Akkermansia muciniphila culture supernatant versus uninoculated broth

Akkermansia muciniphila is a mucin-degrading gut bacterium of the phylum Verrucomicrobia. A mouse isolate was grown anaerobically to early plateau phase in brain heart infusion broth that included mucin. Its cell-free supernatant was compared with the same broth without bacteria.

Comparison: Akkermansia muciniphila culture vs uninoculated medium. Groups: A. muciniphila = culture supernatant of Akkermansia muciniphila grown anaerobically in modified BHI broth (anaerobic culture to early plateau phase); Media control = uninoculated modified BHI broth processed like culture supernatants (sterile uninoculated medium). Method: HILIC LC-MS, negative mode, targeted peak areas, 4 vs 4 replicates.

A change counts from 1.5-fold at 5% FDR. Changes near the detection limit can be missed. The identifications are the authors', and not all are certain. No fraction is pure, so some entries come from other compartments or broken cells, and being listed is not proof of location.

Of 112 compounds compared, 22 were higher and 7 lower in “A. muciniphila” than in “Media control”.

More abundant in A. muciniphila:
Glutamine: 90x, 3/3 agree, q=0.005; N-Acetylleucine: 54x, 4/4 agree, q=2e-12; N-Acetylphenylalanine: 37x, 4/4 agree, q=2e-12; 3-Methyl-2-oxovaleric acid: 19x, 4/4 agree, q=9e-12; N-Acetylmethionine: 19x, 4/4 agree, q=2e-12; Glutathione: 18x, 4/4 agree, q=2e-07; Ketoleucine: 17x, 4/4 agree, q=2e-11; Glucose 6-phosphate: 7.6x, 4/4 agree, q=1e-07; N-Acetylserine: 7.2x, 4/4 agree, q=4e-10; Succinic acid: 7x, 4/4 agree, q=2e-08; N-Acetylcysteine: 6.1x, 4/4 agree, q=1e-08; Phosphoserine: 5.4x, 4/4 agree, q=7e-06; N-Acetyltryptophan: 5x, 4/4 agree, q=3e-07; Cysteine: 2.8x, 4/4 agree, q=0.02; N-Acetylasparagine: 2.6x, 4/4 agree, q=2e-07; N-Acetylglutamic acid: 2.6x, 4/4 agree, q=2e-07.
Galactose 1-phosphate: 2.3x, 4/4 agree, q=4e-06; Fumaric acid: 1.9x, 4/4 agree, q=1e-07; Pantothenic acid: 1.6x, 4/4 agree, q=2e-05; AMP: 1.6x, 4/4 agree, q=0.0008; Proline: 1.5x, 4/4 agree, q=0.005.

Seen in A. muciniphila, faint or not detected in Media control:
Dihydroxyacetone phosphate: 4/4 replicates.

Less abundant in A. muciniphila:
4-Hydroxybenzaldehyde: 19x, 4/4 agree, q=9e-12; Indoxyl sulfate: 2.7x, 4/4 agree, q=2e-05; Glycocholic acid: 2.6x, 3/3 agree, q=0.03; Dihydroorotic acid: 2.6x, 4/4 agree, q=0.0006; Deoxyuridine: 2.4x, 4/4 agree, q=0.04; Hippuric acid: 2.1x, 4/4 agree, q=2e-05; Adenosine: 1.6x, 4/4 agree, q=1e-05.

N-acetylated amino acids accumulated, among them N-acetylleucine, N-acetylphenylalanine, N-acetylmethionine and N-acetylserine. The branched-chain keto acids ketoleucine and 3-methyl-2-oxovaleric acid also rose. Because the medium contains mucin, which this species degrades, some of these products may come from mucin breakdown.